**Bos taurus LMAN2, LMAN2 protein**

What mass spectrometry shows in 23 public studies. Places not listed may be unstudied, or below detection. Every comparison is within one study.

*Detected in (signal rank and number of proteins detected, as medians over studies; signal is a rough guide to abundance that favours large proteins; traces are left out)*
testis	rank 390 of 4400 (1 study)
embryo	rank 280 of 1700 (1 study)
myoblasts	rank 480 of 4800 (1 study)
cumulus cells	rank 320 of 2100 (1 study)
4-6 cell embryo	rank 310 of 1600 (1 study)
corpus luteum	rank 390 of 1700 (1 study)
8-12 cell embryo	rank 400 of 1600 (1 study)
granulosa cells	rank 730 of 4100 (1 study)
vitreous humor	rank 400 of 1200 (1 study)
anterior pituitary	rank 730 of 3800 (1 study)
rumen epithelium	rank 670 of 3000 (1 study)
oocytes	rank 360 of 840 (1 study)
endometrial epithelial cells	rank 640 of 1700 (1 study)
milk somatic cells	rank 690 of 1500 (1 study)
MDBK cells (Bos taurus with Caprine alphaherpesvirus 1)	rank 1000 of 3100 (1 study)
kidney	rank 1400 of 5200 (1 study)
blastocyst	rank 930 of 2200 (2 studies, 760 to 1100)
MDBK cells	rank 1100 of 3100 (1 study)
arcuate nucleus	rank 1300 of 4300 (1 study)
submandibular gland	rank 1600 of 3100 (1 study)

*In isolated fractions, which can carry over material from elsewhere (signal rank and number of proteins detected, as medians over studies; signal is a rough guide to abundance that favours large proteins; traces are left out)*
liver, membranes	rank 220 of 1000 (1 study)
rod outer segments, membranes	rank 670 of 2900 (1 study)
uterine fluid, extracellular vesicles	rank 600 of 2100 (1 study)
heart, mitochondria	rank 890 of 3500 (1 study)

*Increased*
primary bovine myoblast lines derived from skeletal muscle and expanded in culture; conventional differentiation medium vs undifferentiated myoblasts in myoblast medium: 1.4x (n=2)

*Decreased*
pools of 4 in vivo-developed embryos from Holstein donor cows; blastocyst vs 8-12 cell stage: 3.4x (n=4)

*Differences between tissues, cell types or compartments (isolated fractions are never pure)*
insoluble fraction of lens cortex fiber cells from bovine lenses; outer cortex region 1 vs outer cortex region 2: 2.8x higher (n=4)